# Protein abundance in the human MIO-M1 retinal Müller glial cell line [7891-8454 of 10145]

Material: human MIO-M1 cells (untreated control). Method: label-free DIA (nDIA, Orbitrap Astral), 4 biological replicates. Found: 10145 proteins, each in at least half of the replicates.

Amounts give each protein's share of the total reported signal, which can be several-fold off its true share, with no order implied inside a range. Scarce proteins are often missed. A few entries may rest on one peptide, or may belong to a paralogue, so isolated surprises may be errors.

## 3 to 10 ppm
Symbol	Protein name
AASDH	Beta-alanine-activating enzyme
ABCA3	Phospholipid-transporting ATPase ABCA3
ABHD17A	Alpha/beta hydrolase domain-containing protein 17A
ABLIM3	Actin-binding LIM protein 3
ABRAXAS1	BRCA1-A complex subunit Abraxas 1
ACADL	Long-chain specific acyl-CoA dehydrogenase, mitochondrial
ACP6	Lysophosphatidic acid phosphatase type 6
ADCK5	Uncharacterized aarF domain-containing protein kinase 5
ADCY9	Adenylate cyclase type 9
AFF1	AF4/FMR2 family member 1
AGT	Angiotensinogen
ALKBH2	DNA oxidative demethylase ALKBH2
ALPK2	Alpha-protein kinase 2
AMMECR1L	AMMECR1-like protein
ANAPC15	Anaphase-promoting complex subunit 15
ANKRD12	Ankyrin repeat domain-containing protein 12
ANKRD16	Ankyrin repeat domain-containing protein 16
ANKS3	Ankyrin repeat and SAM domain-containing protein 3
AOAH	Acyloxyacyl hydrolase
AP5B1	AP-5 complex subunit beta-1
APBA2	Amyloid-beta A4 precursor protein-binding family A member 2
APPBP2	Amyloid protein-binding protein 2
ARHGAP22	Rho GTPase-activating protein 22
ARHGEF37	Rho guanine nucleotide exchange factor 37
ARL13B	ADP-ribosylation factor-like protein 13B
ARMCX5	Armadillo repeat-containing X-linked protein 5
ARVCF	Splicing regulator ARVCF
ASNSD1	Asparagine synthetase domain-containing protein 1
ASTE1	Single-strand DNA endonuclease ASTE1
ATP11A	Phospholipid-transporting ATPase IH
ATP13A3	Polyamine-transporting ATPase 13A3
ATP2B2	Plasma membrane calcium-transporting ATPase 2
AUTS2	Autism susceptibility gene 2 protein
B4GALT3	Beta-1,4-galactosyltransferase 3
BBS1	BBSome complex member BBS1
BBS4	BBSome complex member BBS4
BCAS4	Breast carcinoma-amplified sequence 4
BCHE	Cholinesterase
BCL2	Apoptosis regulator Bcl-2
BCL3	B-cell lymphoma 3 protein
BCL9	B-cell CLL/lymphoma 9 protein
BCLAF3	BCLAF1 and THRAP3 family member 3
BCOR	BCL-6 corepressor
BLTP1	Bridge-like lipid transfer protein family member 1
BMERB1	bMERB domain-containing protein 1
BMI1	Polycomb complex protein BMI-1
BTBD1	BTB/POZ domain-containing protein 1
C18orf21	UPF0711 protein C18orf21
C1QTNF6	Complement C1q tumor necrosis factor-related protein 6
C2CD3	C2 domain-containing protein 3
C6orf136	Uncharacterized protein C6orf136
C9orf40	Uncharacterized protein C9orf40
CACHD1	VWFA and cache domain-containing protein 1
CACNA1C	Voltage-dependent L-type calcium channel subunit alpha-1C
CACNB3	Voltage-dependent L-type calcium channel subunit beta-3
CALB2	Calretinin
CAMK4	Calcium/calmodulin-dependent protein kinase type IV
CAMKMT	Calmodulin-lysine N-methyltransferase
CARMIL2	Capping protein, Arp2/3 and myosin-I linker protein 2
CBR4	3-oxoacyl-[acyl-carrier-protein] reductase
CCDC126	Coiled-coil domain-containing protein 126
CCDC149	Coiled-coil domain-containing protein 149
CCDC180	Coiled-coil domain-containing protein 180
CCDC32	Coiled-coil domain-containing protein 32
CCDC71	Coiled-coil domain-containing protein 71
CCDC77	Coiled-coil domain-containing protein 77
CCDC8	Coiled-coil domain-containing protein 8
CCDC85B	Coiled-coil domain-containing protein 85B
CCNE2	G1/S-specific cyclin-E2
CCNF	Cyclin-F
CCP110	Centriolar coiled-coil protein of 110 kDa
CD68	Macrosialin
CDH24	Cadherin-24
CDIN1	CDAN1-interacting nuclease 1
CDK2AP1	Cyclin-dependent kinase 2-associated protein 1
CDKN1A	Cyclin-dependent kinase inhibitor 1
CDKN2D	Cyclin-dependent kinase 4 inhibitor D
CDPF1	Cysteine-rich DPF motif domain-containing protein 1
CEACAM1	Cell adhesion molecule CEACAM1
CEBPD	CCAAT/enhancer-binding protein delta
CENPA	Histone H3-like centromeric protein A
CENPK	Centromere protein K
CEP104	Centrosomal protein of 104 kDa
CEP120	Centrosomal protein of 120 kDa
CEP152	Centrosomal protein of 152 kDa
CEP89	Centrosomal protein of 89 kDa
CES1P1	Putative inactive carboxylesterase 4
CFAP45	Cilia- and flagella-associated protein 45
CHST6	Carbohydrate sulfotransferase 6
CLN8	Protein CLN8
CLOCK	Circadian locomoter output cycles protein kaput
CLUAP1	Clusterin-associated protein 1
CNK3/IPCEF1	CNK3/IPCEF1 fusion protein
CNN1	Calponin-1
CNST	Consortin
COMTD1	Catechol O-methyltransferase domain-containing protein 1
COQ4	Ubiquinone biosynthesis protein COQ4 homolog, mitochondrial
COX18	Cytochrome c oxidase assembly protein COX18, mitochondrial
CRIM1	Cysteine-rich motor neuron 1 protein
CRY2	Cryptochrome-2
CSAD	Cysteine sulfinic acid decarboxylase
CSNK1G2	Casein kinase I isoform gamma-2
CSTPP1	Centriolar satellite-associated tubulin polyglutamylase complex regulator 1
CTSF	Cathepsin F
CTTNBP2	Cortactin-binding protein 2
CUEDC1	CUE domain-containing protein 1
CUL9	Cullin-9
CX3CL1	Fractalkine
CYP4V2	Cytochrome P450 4V2
DAAM2	Disheveled-associated activator of morphogenesis 2
DCBLD1	Discoidin, CUB and LCCL domain-containing protein 1
DCD	Dermcidin
DCUN1D3	DCN1-like protein 3
DDX60L	Probable ATP-dependent RNA helicase DDX60-like
DEPDC7	DEP domain-containing protein 7
DGKH	Diacylglycerol kinase eta
DHDDS	Dehydrodolichyl diphosphate synthase complex subunit DHDDS
DHRS13	Dehydrogenase/reductase SDR family member 13
DISP2	Protein dispatched homolog 2
DLC1	Rho GTPase-activating protein 7
DNAAF2	Protein kintoun
DNAJB9	DnaJ homolog subfamily B member 9
DNAJC15	DnaJ homolog subfamily C member 15
DPH3	Diphthamide biosynthesis protein 3
DPH7	Diphthine methyltransferase
DPY19L3	Protein C-mannosyl-transferase DPY19L3
DUSP14	Dual specificity protein phosphatase 14
DUSP22	Dual specificity protein phosphatase 22
DYNC1I1	Cytoplasmic dynein 1 intermediate chain 1
DYNC2I1	Cytoplasmic dynein 2 intermediate chain 1
DYNLT2B	Dynein light chain Tctex-type protein 2B
DZIP3	E3 ubiquitin-protein ligase DZIP3
EIF2AK1	Eukaryotic translation initiation factor 2-alpha kinase 1
EIF4E3	Eukaryotic translation initiation factor 4E type 3
EIF4EBP2	Eukaryotic translation initiation factor 4E-binding protein 2
ELF4	ETS-related transcription factor Elf-4
ELOF1	Transcription elongation factor 1 homolog
EME1	Structure-specific endonuclease subunit EME1
EML2	Echinoderm microtubule-associated protein-like 2
ENPP4	Bis(5'-adenosyl)-triphosphatase ENPP4
ENTPD5	Nucleoside diphosphate phosphatase ENTPD5
ENTPD6	Ectonucleoside triphosphate diphosphohydrolase 6
ENTR1	Endosome-associated-trafficking regulator 1
EPHA4	Ephrin type-A receptor 4
ERG	Transcriptional regulator ERG
ERICH1	Glutamate-rich protein 1
ERRFI1	ERBB receptor feedback inhibitor 1
ESCO2	N-acetyltransferase ESCO2
ETNK2	Ethanolamine kinase 2
EURL	Protein EURL homolog
EXT1	Exostosin-1
FAM111B	Serine protease FAM111B
FAM133A	Protein FAM133A
FAM151B	Protein FAM151B
FAM171A1	Protein FAM171A1
FAM174A	Membrane protein FAM174A
FAM193A	Protein FAM193A
FAM222B	Protein FAM222B
FAM89A	Protein FAM89A
FAM89B	Leucine repeat adapter protein 25
FAM98C	Protein FAM98C
FASTK	Fas-activated serine/threonine kinase
FAT3	Protocadherin Fat 3
FAT4	Protocadherin Fat 4
FBLN7	Fibulin-7
FBXL15	F-box/LRR-repeat protein 15
FBXL17	F-box/LRR-repeat protein 17
FBXL7	F-box/LRR-repeat protein 7
FBXO9	F-box only protein 9
FEZ1	Fasciculation and elongation protein zeta-1
FHAD1	Forkhead-associated domain-containing protein 1
FHIP1A	FHF complex subunit HOOK-interacting protein 1A
FICD	Protein adenylyltransferase FICD
FLRT2	Leucine-rich repeat transmembrane protein FLRT2
FOSL1	Fos-related antigen 1
FOXG1	Forkhead box protein G1
FUNDC1	FUN14 domain-containing protein 1
GABPB1	GA-binding protein subunit beta-1
GABPB2	GA-binding protein subunit beta-2
GALT	Galactose-1-phosphate uridylyltransferase
GAS1	Growth arrest-specific protein 1
GEM	GTP-binding protein GEM
GFOD1	Glucose-fructose oxidoreductase domain-containing protein 1
GGACT	Gamma-glutamylaminecyclotransferase
GID4	Glucose-induced degradation protein 4 homolog
GLCCI1	Glucocorticoid-induced transcript 1 protein
GLI2	Zinc finger protein GLI2
GLT8D2	Glycosyltransferase 8 domain-containing protein 2
GNB5	Guanine nucleotide-binding protein subunit beta-5
GNPTG	N-acetylglucosamine-1-phosphotransferase subunit gamma
GPAM	Glycerol-3-phosphate acyltransferase 1, mitochondrial
GPBP1L1	Vasculin-like protein 1
GPCPD1	Glycerophosphocholine phosphodiesterase GPCPD1
GPR179	Probable G-protein coupled receptor 179
GPRC5A	Retinoic acid-induced protein 3
GPX3	Glutathione peroxidase 3
GRAMD1B	Protein Aster-B
GRAMD4	GRAM domain-containing protein 4
GTF3C6	General transcription factor 3C polypeptide 6
GYG2	Glycogenin-2
GZF1	GDNF-inducible zinc finger protein 1
H2BC18/H2BC9	Histone H2B type 2-F
HACD1	Very-long-chain (3R)-3-hydroxyacyl-CoA dehydratase 1
HAUS7	HAUS augmin-like complex subunit 7
HDAC9	Histone deacetylase 9
HEG1	Protein HEG homolog 1
HERC3	Probable E3 ubiquitin-protein ligase HERC3
HIVEP2	Transcription factor HIVEP2
HMGN2	Non-histone chromosomal protein HMG-17
HMGN4	High mobility group nucleosome-binding domain-containing protein 4
HMGXB4	HMG domain-containing protein 4
HSP90AB4P	Putative heat shock protein HSP 90-beta 4
ICA1	Islet cell autoantigen 1
IFI30	Gamma-interferon-inducible lysosomal thiol reductase
IFI44	Interferon-induced protein 44
IGFBP2	Insulin-like growth factor-binding protein 2
IGFBP6	Insulin-like growth factor-binding protein 6
IGSF1	Immunoglobulin superfamily member 1
IGSF3	Immunoglobulin superfamily member 3
ING1	Inhibitor of growth protein 1
ING3	Inhibitor of growth protein 3
ING5	Inhibitor of growth protein 5
IPP	Actin-binding protein IPP
ITGA9	Integrin alpha-9
ITPKA	Inositol-trisphosphate 3-kinase A
JARID2	Protein Jumonji
JMJD4	2-oxoglutarate and iron-dependent oxygenase JMJD4
JMJD7	Bifunctional peptidase and (3S)-lysyl hydroxylase JMJD7
KALRN	Kalirin
KANSL3	KAT8 regulatory NSL complex subunit 3
KAT14	Cysteine-rich protein 2-binding protein
KAT6A	Histone acetyltransferase KAT6A
KAZN	Kazrin
KCTD2	BTB/POZ domain-containing protein KCTD2
KDM6B	Lysine-specific demethylase 6B
KIAA0232	Uncharacterized protein KIAA0232
KLC3	Kinesin light chain 3
KLF16	Krueppel-like factor 16
KLHDC10	Kelch domain-containing protein 10
KLHL5	Kelch-like protein 5
KMT5B	Histone-lysine N-methyltransferase KMT5B
L3MBTL2	Lethal(3)malignant brain tumor-like protein 2
LAMA4	Laminin subunit alpha-4
LAYN	Layilin
LDB2	LIM domain-binding protein 2
LFNG	Beta-1,3-N-acetylglucosaminyltransferase lunatic fringe
LGR4	Leucine-rich repeat-containing G-protein coupled receptor 4
LGR5	Leucine-rich repeat-containing G-protein coupled receptor 5
LHFPL6	LHFPL tetraspan subfamily member 6 protein
LMTK2	Serine/threonine-protein kinase LMTK2
LPAR1	Lysophosphatidic acid receptor 1
LRP8	Low-density lipoprotein receptor-related protein 8
LRRC8E	Volume-regulated anion channel subunit LRRC8E
MAMDC2	MAM domain-containing protein 2
MANEA	Glycoprotein endo-alpha-1,2-mannosidase
MAOA	Amine oxidase [flavin-containing] A
MAP3K9	Mitogen-activated protein kinase kinase kinase 9
MAPK12	Mitogen-activated protein kinase 12
MAST3	Microtubule-associated serine/threonine-protein kinase 3
MED7	Mediator of RNA polymerase II transcription subunit 7
MEIS1	Homeobox protein Meis1
MEOX1	Homeobox protein MOX-1
MGAT5	Alpha-1,6-mannosylglycoprotein 6-beta-N-acetylglucosaminyltransferase A
MICA	MHC class I polypeptide-related sequence A
MICB	MHC class I polypeptide-related sequence B
MIEF1	Mitochondrial dynamics protein MIEF1
MINDY4	Probable ubiquitin carboxyl-terminal hydrolase MINDY-4
MIS18BP1	Mis18-binding protein 1
MITF	Microphthalmia-associated transcription factor
MKNK1	MAP kinase-interacting serine/threonine-protein kinase 1
MLXIP	MLX-interacting protein
MON1A	Vacuolar fusion protein MON1 homolog A
MOSPD1	Motile sperm domain-containing protein 1
MR1	Major histocompatibility complex class I-related protein 1
MSANTD4	Myb/SANT-like DNA-binding domain-containing protein 4
MSL1	Male-specific lethal 1 homolog
MSL3	MSL complex subunit 3
MSTN	Growth/differentiation factor 8
MTMR3	Phosphatidylinositol-3,5-bisphosphate 3-phosphatase MTMR3
MTNAP1	Mitochondrial nucleoid-associated protein 1
MUS81	Structure-specific endonuclease subunit MUS81
MYO5C	Unconventional myosin-Vc
MYSM1	Deubiquitinase MYSM1
NAPEPLD	N-acyl-phosphatidylethanolamine-hydrolyzing phospholipase D
NBEA	Neurobeachin
NCBP2AS2	Protein NCBP2AS2
NCOA4	Nuclear receptor coactivator 4
NDEL1	Nuclear distribution protein nudE-like 1
NDRG4	Protein NDRG4
NDUFV3	NADH dehydrogenase [ubiquinone] flavoprotein 3, mitochondrial
NEIL2	Endonuclease 8-like 2
NEK2	Serine/threonine-protein kinase Nek2
NEK3	Serine/threonine-protein kinase Nek3
NEK4	Serine/threonine-protein kinase Nek4
NEK6	Serine/threonine-protein kinase Nek6
NEURL4	Neuralized-like protein 4
NFATC3	Nuclear factor of activated T-cells, cytoplasmic 3
NGRN	Neugrin
NHEJ1	Non-homologous end-joining factor 1
NKX2-5	Homeobox protein Nkx-2.5
NLGN4Y	Neuroligin-4, Y-linked
NOL12	Nucleolar protein 12
NOS1AP	Carboxyl-terminal PDZ ligand of neuronal nitric oxide synthase protein
NOTCH3	Neurogenic locus notch homolog protein 3
NR1H2	Oxysterols receptor LXR-beta
NR2F6	Nuclear receptor subfamily 2 group F member 6
NSD1	Histone-lysine N-methyltransferase, H3 lysine-36 specific
NTAQ1	Protein N-terminal glutamine amidohydrolase
NUDT8	Mitochondrial coenzyme A diphosphatase NUDT8
NUFIP1	FMR1-interacting protein NUFIP1
NUS1	Dehydrodolichyl diphosphate synthase complex subunit NUS1
OLFML2A	Olfactomedin-like protein 2A
OTUD5	OTU domain-containing protein 5
P2RX7	P2X purinoceptor 7
PAGE5	P antigen family member 5
PAGR1	PAXIP1-associated glutamate-rich protein 1
PAQR4	Progestin and adipoQ receptor family member 4
PARD6B	Partitioning defective 6 homolog beta
PATZ1	POZ-, AT hook-, and zinc finger-containing protein 1
PCDHB2	Protocadherin beta-2
PCDHB7	Protocadherin beta-7
PCDHGB1	Protocadherin gamma-B1
PDE8B	High affinity cAMP-specific and IBMX-insensitive 3',5'-cyclic phosphodiesterase 8B
PDSS1	All trans-polyprenyl-diphosphate synthase PDSS1
PEMT	Phosphatidylethanolamine N-methyltransferase
PEX10	Peroxisome biogenesis factor 10
PEX12	Peroxisome assembly protein 12
PGAP2	Acyltransferase PGAP2
PGK2	Phosphoglycerate kinase 2
PHACTR2	Phosphatase and actin regulator 2
PHF1	PHD finger protein 1
PHF20	PHD finger protein 20
PHLDA1	Pleckstrin homology-like domain family A member 1
PHLPP1	PH domain leucine-rich repeat-containing protein phosphatase 1
PHLPP2	PH domain leucine-rich repeat-containing protein phosphatase 2
PIAS3	E3 SUMO-protein ligase PIAS3
PIAS4	E3 SUMO-protein ligase PIAS4
PIGB	GPI alpha-1,2-mannosyltransferase 3
PIGH	Phosphatidylinositol N-acetylglucosaminyltransferase subunit H
PIGN	GPI ethanolamine phosphate transferase 1
PIGX	GPI alpha-1,4-mannosyltransferase I, stabilizing subunit
PIK3C2B	Phosphatidylinositol 4-phosphate 3-kinase C2 domain-containing subunit beta
PIK3IP1	Phosphoinositide-3-kinase-interacting protein 1
PKN3	Serine/threonine-protein kinase N3
PKNOX1	Homeobox protein PKNOX1
PKNOX2	Homeobox protein PKNOX2
PLEKHA8	Pleckstrin homology domain-containing family A member 8
PLEKHG3	Pleckstrin homology domain-containing family G member 3
PLEKHM1	Pleckstrin homology domain-containing family M member 1
PLPP6	Polyisoprenoid diphosphate/phosphate phosphohydrolase PLPP6
PLXDC2	Plexin domain-containing protein 2
PLXNB3	Plexin-B3
PMEPA1	Protein TMEPAI
POC1B	POC1 centriolar protein homolog B
POC5	Centrosomal protein POC5
POLD4	DNA polymerase delta subunit 4
POLE2	DNA polymerase epsilon subunit 2
POLH	DNA polymerase eta
POLR3G	DNA-directed RNA polymerase III subunit RPC7
POMT2	Protein O-mannosyl-transferase 2
PPDPF	Pancreatic progenitor cell differentiation and proliferation factor
PPFIA2	Liprin-alpha-2
PPP2R3B	Serine/threonine-protein phosphatase 2A regulatory subunit B'' subunit beta
PPP2R3C	Serine/threonine-protein phosphatase 2A regulatory subunit B'' subunit gamma
PRDM2	PR domain zinc finger protein 2
PRELID1	PRELI domain-containing protein 1, mitochondrial
PRIMPOL	DNA-directed primase/polymerase protein
PRMT2	Protein arginine N-methyltransferase 2
PSD4	PH and SEC7 domain-containing protein 4
PSMC3IP	Homologous-pairing protein 2 homolog
PSTPIP1	Proline-serine-threonine phosphatase-interacting protein 1
PTGS2	Prostaglandin G/H synthase 2
PTN	Pleiotrophin
PWWP3A	PWWP domain-containing DNA repair factor 3A
PYURF	Protein preY, mitochondrial
R3HCC1L	Coiled-coil domain-containing protein R3HCC1L
R3HDM4	R3H domain-containing protein 4
RAB33A	Ras-related protein Rab-33A
RAB40C	Ras-related protein Rab-40C
RAD51B	DNA repair protein RAD51 homolog 2
RAD54L2	Helicase ARIP4
RALGAPA2	Ral GTPase-activating protein subunit alpha-2
RARG	Retinoic acid receptor gamma
RASA4	Ras GTPase-activating protein 4
RASSF4	Ras association domain-containing protein 4
RASSF5	Ras association domain-containing protein 5
RBFA	Putative ribosome-binding factor A, mitochondrial
RBL2	Retinoblastoma-like protein 2
RBM18	Probable RNA-binding protein 18
RBPMS2	RNA-binding protein with multiple splicing 2
RC3H2	Roquin-2
RCCD1	RCC1 domain-containing protein 1
RECK	Reversion-inducing cysteine-rich protein with Kazal motifs
RELB	Transcription factor RelB
RENBP	N-acylglucosamine 2-epimerase
RFTN2	Raftlin-2
RGL1	Ral guanine nucleotide dissociation stimulator-like 1
RGMB	Repulsive guidance molecule B
RGN	Regucalcin
RGS12	Regulator of G-protein signaling 12
RHBDL2	Rhomboid-related protein 2
RHOJ	Rho-related GTP-binding protein RhoJ
RILPL2	RILP-like protein 2
RIN2	Ras and Rab interactor 2
RIPOR2	Rho family-interacting cell polarization regulator 2
RLIM	E3 ubiquitin-protein ligase RLIM
RNF13	E3 ubiquitin-protein ligase RNF13
RNF135	E3 ubiquitin-protein ligase RNF135
RNF146	E3 ubiquitin-protein ligase RNF146
RNF167	E3 ubiquitin-protein ligase RNF167
RNF216	E3 ubiquitin-protein ligase RNF216
RNLS	Renalase
RPGRIP1L	Protein fantom
RRAD	GTP-binding protein RAD
RUSC1	AP-4 complex accessory subunit RUSC1
SAMD4A	Protein Smaug homolog 1
SANBR	SANT and BTB domain regulator of class switch recombination
SARAF	Store-operated calcium entry-associated regulatory factor
SATB2	DNA-binding protein SATB2
SCAI	Protein SCAI
SCAPER	S phase cyclin A-associated protein in the endoplasmic reticulum
SDC3	Syndecan-3
SDHAF3	Succinate dehydrogenase assembly factor 3, mitochondrial
SECISBP2	Selenocysteine insertion sequence-binding protein 2
SELENOK	Selenoprotein K
SENP2	Sentrin-specific protease 2
SENP5	Sentrin-specific protease 5
SENP6	Sentrin-specific protease 6
SERAC1	Protein SERAC1
SERGEF	Secretion-regulating guanine nucleotide exchange factor
SESN3	Sestrin-3
SETD1B	Histone-lysine N-methyltransferase SETD1B
SFR1	Swi5-dependent recombination DNA repair protein 1 homolog
SGMS1	Phosphatidylcholine:ceramide cholinephosphotransferase 1
SH3BP1	SH3 domain-binding protein 1
SIPA1L2	Signal-induced proliferation-associated 1-like protein 2
SIRT7	NAD-dependent protein deacetylase sirtuin-7
SKA2	Spindle and kinetochore-associated protein 2
SKI	Ski oncogene
SLC12A6	Solute carrier family 12 member 6
SLC19A1	Reduced folate transporter
SLC22A4	Solute carrier family 22 member 4
SLC25A38	Mitochondrial glycine transporter
SLC2A6	Solute carrier family 2, facilitated glucose transporter member 6
SLC35A3	UDP-N-acetylglucosamine transporter
SLC35C2	Solute carrier family 35 member C2
SLC35D1	Nucleotide sugar transporter SLC35D1
SLC35D2	Nucleotide sugar transporter SLC35D2
SLC50A1	Sugar transporter SWEET1
SLC6A8	Sodium- and chloride-dependent creatine transporter 1
SLC7A6OS	Probable RNA polymerase II nuclear localization protein SLC7A6OS
SLC9A7	Sodium/hydrogen exchanger 7
SLC9A8	Sodium/hydrogen exchanger 8
SLX4IP	Protein SLX4IP
SMIM11	Small integral membrane protein 11
SNRNP48	U11/U12 small nuclear ribonucleoprotein 48 kDa protein
SNX25	Sorting nexin-25
SOX12	Transcription factor SOX-12
SOX21	Transcription factor SOX-21
SOX8	Transcription factor SOX-8
SP2	Transcription factor Sp2
SPA17	Sperm surface protein Sp17
SPATA2L	Spermatogenesis-associated protein 2-like protein
SPEG	Striated muscle preferentially expressed protein kinase
SPHK1	Sphingosine kinase 1
SPOCK1	Testican-1
ST7L	Suppressor of tumorigenicity 7 protein-like
ST8SIA4	CMP-N-acetylneuraminate-poly-alpha-2,8-sialyltransferase
STAP2	Signal-transducing adaptor protein 2
STIL	SCL-interrupting locus protein
STN1	CST complex subunit STN1
SUPT3H	Transcription initiation protein SPT3 homolog
SUV39H2	Histone-lysine N-methyltransferase SUV39H2
SVEP1	Sushi, von Willebrand factor type A, EGF and pentraxin domain-containing protein 1
SYTL2	Synaptotagmin-like protein 2
TADA2B	Transcriptional adapter 2-beta
TAF1A	TATA box-binding protein-associated factor RNA polymerase I subunit A
TBC1D25	TBC1 domain family member 25
TCF3	Transcription factor E2-alpha
TCP11L2	T-complex protein 11-like protein 2
TCTN1	Tectonic-1
TCTN2	Tectonic-2
TEDC1	Tubulin epsilon and delta complex protein 1
TENT4A	Terminal nucleotidyltransferase 4A
TENT5A	Terminal nucleotidyltransferase 5A
TERF1	Telomeric repeat-binding factor 1
TFAP4	Transcription factor AP-4
TIFA	TRAF-interacting protein with FHA domain-containing protein A
TIMM17A	Mitochondrial import inner membrane translocase subunit Tim17-A
TLCD3A	TLC domain-containing protein 3A
TLR3	Toll-like receptor 3
TMCC1	Transmembrane and coiled-coil domains protein 1
TMEM132A	Transmembrane protein 132A
TMEM138	Transmembrane protein 138
TMEM147	BOS complex subunit TMEM147
TMEM161B	Transmembrane protein 161B
TMEM18	Transmembrane protein 18
TMEM186	Transmembrane protein 186
TMEM208	Transmembrane protein 208
TMEM219	Insulin-like growth factor-binding protein 3 receptor
TMEM254	Transmembrane protein 254
TMEM267	Transmembrane protein 267
TMEM44	Transmembrane protein 44
TNKS	Poly [ADP-ribose] polymerase tankyrase-1
TNRC6A	Trinucleotide repeat-containing gene 6A protein
TOMM40L	Mitochondrial import receptor subunit TOM40B
TP63	Tumor protein 63
TRAK2	Trafficking kinesin-binding protein 2
TRERF1	Transcriptional-regulating factor 1
TRIM36	E3 ubiquitin-protein ligase TRIM36
TRIM37	E3 ubiquitin-protein ligase TRIM37
TRIM41	E3 ubiquitin-protein ligase TRIM41
TRIM44	Tripartite motif-containing protein 44
TRIM59	Tripartite motif-containing protein 59
TRMT10A	tRNA methyltransferase 10 homolog A
TRO	Trophinin
TRPC4AP	Short transient receptor potential channel 4-associated protein
TSC22D3	TSC22 domain family protein 3
TSPAN4	Tetraspanin-4
TSPAN6	Tetraspanin-6
TSTD2	Thiosulfate sulfurtransferase/rhodanese-like domain-containing protein 2
TTC3	E3 ubiquitin-protein ligase TTC3
TUBG2	Tubulin gamma-2 chain
TXNDC16	Thioredoxin domain-containing protein 16
TYSND1	Peroxisomal leader peptide-processing protease
UBASH3A	Ubiquitin-associated and SH3 domain-containing protein A
UBE2D4	Ubiquitin-conjugating enzyme E2 D4
UBE3D	E3 ubiquitin-protein ligase E3D
UBL3	Ubiquitin-like protein 3
UBN1	Ubinuclein-1
UBXN8	UBX domain-containing protein 8
UNC13B	Protein unc-13 homolog B
USP42	Ubiquitin carboxyl-terminal hydrolase 42
USP6NL	USP6 N-terminal-like protein
WDFY2	WD repeat and FYVE domain-containing protein 2
WDR53	WD repeat-containing protein 53
WNT5A	Protein Wnt-5a
WNT5B	Protein Wnt-5b
XIRP1	Xin actin-binding repeat-containing protein 1
XKR8	XK-related protein 8
ZBTB1	Zinc finger and BTB domain-containing protein 1
ZBTB38	Zinc finger and BTB domain-containing protein 38
ZBTB4	Zinc finger and BTB domain-containing protein 4
ZBTB41	Zinc finger and BTB domain-containing protein 41
ZBTB9	Zinc finger and BTB domain-containing protein 9
ZC3H12D	Probable ribonuclease ZC3H12D
ZCCHC24	Zinc finger CCHC domain-containing protein 24
ZFAND5	AN1-type zinc finger protein 5
ZHX1	Zinc fingers and homeoboxes protein 1
ZNF131	Zinc finger protein 131
ZNF280D	Zinc finger protein 280D
ZNF358	Zinc finger protein 358
ZNF516	Zinc finger protein 516
ZNF524	Zinc finger protein 524
ZNF608	Zinc finger protein 608
ZNF618	Zinc finger protein 618
ZNF627	Zinc finger protein 627
ZNF655	Zinc finger protein 655
ZNF8	Zinc finger protein 8
ZNF827	Zinc finger protein 827
ZNF92	Zinc finger protein 92
ZNF93	Zinc finger protein 93
ZNHIT3	Zinc finger HIT domain-containing protein 3
ZNRF1	E3 ubiquitin-protein ligase ZNRF1